Daphnia magna APZ42_017962 – Uncharacterized protein

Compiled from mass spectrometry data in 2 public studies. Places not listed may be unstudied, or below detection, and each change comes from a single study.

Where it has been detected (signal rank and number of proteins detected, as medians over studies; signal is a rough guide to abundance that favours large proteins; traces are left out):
• whole organism; rank 1400 of 2300 (1 study)
• whole body; rank 2200 of 4400 (1 study)
• gut; rank 2900 of 5000 (1 study)